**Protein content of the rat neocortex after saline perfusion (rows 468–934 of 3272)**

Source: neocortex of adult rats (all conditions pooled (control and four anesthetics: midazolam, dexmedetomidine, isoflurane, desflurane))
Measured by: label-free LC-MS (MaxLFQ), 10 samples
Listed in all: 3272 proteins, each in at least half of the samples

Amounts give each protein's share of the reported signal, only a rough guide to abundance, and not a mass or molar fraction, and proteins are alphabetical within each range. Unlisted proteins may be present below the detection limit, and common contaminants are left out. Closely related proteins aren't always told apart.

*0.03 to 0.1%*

Aldh6a1
Ank3
Ap3d1
Atp6v0c
Cd47
Cyrib
Dpp6
Eprs1
Fahd2a
Gnai2
Gng3
Gphn
Hnrnpa1
Hnrnpl
Hpca
Hprt1
L1cam
Macf1
Ncald
Ndufa8
Phyhip
Pkp4
Rab3d
Septin4
Septin6
Syngr1
Synpo
Tln2
Vcpip1

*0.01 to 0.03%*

6430548M08Rikl
A0A0G2K8K0
A0A0G2QC06
Abi1
Abr
Acad9
Acat2
Aco1
Acot9
Acsbg1
Acsf2
Actn2
Adam22
Add3
Adh5
Afg3l2
Ahcy
Ahsa1
Akap5
Alcam
Aldh1l1
Aldh2
Aldh7a1
Aldh9a1
Alg2
Anks1b
Anp32a
Anxa3
Anxa6
Ap2s1
Arhgap1
Arl8a
Arpc3
Arpc4
Arpc5l
Atic
Atp13a1
Atp1b3
Atp5f1e
Atp5if1
Atp5mf
Atp5mk
Atp6v1f
Atp8a1
Auh
Bcas1
Blmh
Blvrb
Bpnt1
Brk1
Bsg
C1qbp
Cadm1
Cadm4
Calb1
Camk4
Capn2
Cask
Caskin1
Cbs
Cd81
Cd9
Cend1
Chchd3
Chchd6
Ckap5
Clasp2
Cldn11
Clip2
Cmpk1
Cndp2
Cntnap1
Copg2
Cops4
Coro1b
Coro1c
Cotl1
Cox7a2
Cpe
Cplx1
Cpne6
Crip2
Cse1l
Csnk2a1
Csnk2b
Csrp1
Cst3
Cstb
Ctnna2
Ctnnd2
Ctsb
Ctsd
Cttn
Cyb5r3
Cyfip1
Dbi
Dbnl
Ddah2
Ddb1
Ddx1
Ddx39b/Ddx39a
Ddx3y
Ddx5
Dhx9
Diras2
Dlg1
Dlg3
Dmtn
Dnaja2
Dnajc11
Dnajc5
Dnm2
Dnm3
Dnpep
Dpp3
Dusp3
Dync1i1
Dync1li1
Echs1
Eea1
Eef1b2
Eef1d
Eif4h
Epn1
Eps15l1
Erc2
Ermn
Erp29
Esd
Etfa
Etfb
Ezr
Fabp3
Fabp5
Fbxo2
Fus
G6pdx
Ganab
Gars1
Gdap1
Gdap1l1
Git1
Glod4
Gmfb
Gnai1
Gnas
Gnaz
Gnb5
Gng10
Gng12
Gpd1l
Gpd2
Gpr158
Grb2
Gria3
Grin1
Grin2b
Grm3
Gsk3a
Gsn
Gstm5
Gsto1
Hadhb
Hagh
Hapln4
Hepacam
Hibadh
Hmgb1
Hnrnpa0
Hnrnpd
Hnrnph1
Hnrnpm
Hnrnpr
Hpcal4
Hras
Hsd17b10
Hyou1
Iars2
Idh1
Idh2
Impa1
Impact
Ipo5
Iqsec1
Itpa
Itpka
Itpr1
Itsn1
Ivd
Kif21a
Kif2a
Kif5c
Klc1
Lancl1
Lancl2
Lap3
Lgalsl
Lin7a
Lmna
Lmnb1
LOC683884
Lonp1
Lrp1
Lrpprc
Lta4h
Ly6h
Maoa
Maob
Map1lc3a
Map2k4
Mapre2
Me1
Mgll
Mgst3
Mpp2
Mt-co1
Mtch2
Mthfd1l
Mtpn
Myh9
Myl12b/Rlc-a
Myl6
Myo18a
Myo1d
Nars1
Ncam2
Ncl
Ndrg3
Ndrg4
Ndufa12
Ndufa13
Ndufa2
Ndufa5
Ndufa6
Ndufa7
Ndufb4
Ndufb7
Ndufb8
Ndufb9
Ndufc2
Ndufs4
Ndufs5
Ndufs6
Ndufs7
Ndufs8
Ndufv2
Necap1
Negr1
Nipsnap2
Nnt
Nono
Nptx1
Nptxr
Nrxn1
Nsfl1c
Ntm
Nudc
Nup85
Oat
Ogdhl
Ogt
Ola1
P4hb
Pabpc1
Pacs1
Pafah1b1
Pafah1b2
Pak1
Pak3
Pcdh1
Pcp4
Pcyox1
Pdcd6ip
Pdhx
Pdia6
Pdxk
Pdxp
Pfkl
Pfn2
Pgd
Pgm2l1
Pgrmc1
Phgdh
Phyhipl
Pi4ka
Pin1
Pip5k1c
Pls3
Plxna4
Ppa1
Ppfia3
Ppid
Ppm1e
Ppm1h
Ppme1
Ppp1ca
Ppp1r7
Ppp1r9a
Ppp1r9b
Ppp2r2a
Ppp2r4
Ppp2r5d
Ppp3cb
Ppp5c
Ppt1
Prep
Prkar1a
Prkar2a
Prkce
Prkcsh
Prnp
Prps1
Prrt2
Psma1
Psma2
Psma5
Psma6
Psma7
Psmb5
Psmc4
Psmc5
Psmc6
Psmd1
Psmd11
Psmd2
Ptges3
Ptk2b
Ptpn11
Ptprd
Pura
Pvalb
Rab5c
Rack1
Rad23b
Rala
Ranbp1
Rap1b
Rap2b
Rapgef2
Rasal1
Rbmxrtl/Rbmxl1
Rcn2
Reep5
Rgs7
Rhob
Rnf14
Rnpep
Rock2
Rpl10a
Rpl15
Rpl3
Rpl4
Rpl5
Rpl6
Rpl7
Rpl7a
Rplp0
Rplp2
Rpn1
Rps11
Rps18
Rps2
Rps3
Rps3a
Rps4x
Rps8
Rps9
Rpsa
Rtcb
Rufy3
Ryr2
S100a1
Samm50
Sars1
Sbf1
Scamp1
Scamp5
Sccpdh
Scn2a
Sec14l2
Sec31a
Septin9
Set
Sfxn1
Sfxn5
Sgip1
Sh3bgrl3
Shank2
Shank3
Skp1
Slc12a2
Slc17a6
Slc2a3
Slc30a3
Slc32a1
Slc44a2
Slc4a10
Slc6a1
Slc6a11
Slc6a17
Slc8a1
Sorbs2
St13
Syngr3
Syt2
Taldo1
Tceal6
Thop1
Tmod2
Tom1l2
Tpm1
Tpp2
Tpt1
Trap1
Trim2
Trim28
Tst
Ttyh1
Tubb6
Twf2
Txnl1
Ube2v1
Ugp2
Usp14
Usp9x
Vapb
Vcan
Vcl
Vps26b
Vps29
Wars1
Wasf1
Wdr37
Wfs1
Xpnpep1
Xpo1
Yars1
Ykt6